# queG, Epoxyqueuosine reductase, Staphylococcus aureus

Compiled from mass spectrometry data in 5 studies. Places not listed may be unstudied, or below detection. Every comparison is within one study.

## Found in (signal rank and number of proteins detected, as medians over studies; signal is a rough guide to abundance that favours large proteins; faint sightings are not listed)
- cultured cells | no. 1100 of 1500 (1 study)

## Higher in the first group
- monensin-resistant mutant 1 vs susceptible parent strain [Staphylococcus aureus USA300 JE2 strains grown in Mueller-Hinton broth]: 1.4-fold (n=2)
- monensin-resistant mutant 2 vs susceptible parent strain [Staphylococcus aureus USA300 JE2 strains grown in Mueller-Hinton broth]: 1.3-fold (n=2)
- monensin-resistant mutant 3 vs susceptible parent strain [Staphylococcus aureus USA300 JE2 strains grown in Mueller-Hinton broth]: 1.5-fold (n=2)
- monensin-resistant mutant 4 vs susceptible parent strain [Staphylococcus aureus USA300 JE2 strains grown in Mueller-Hinton broth]: 1.3-fold (n=2)

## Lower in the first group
- crizotinib (0.5x MIC, 1 h) vs untreated [S. aureus Newman cultured in TSB]: 1.5-fold (n=3)
- 6 µM L15 (5 h) vs DMSO [Staphylococcus aureus USA300 Lac (JE2) cells]: 8.9-fold (n=4)
- 16 h vs 3 h of growth [cells of Staphylococcus aureus USA300 LAC grown in TSB]: 2.4-fold (n=4)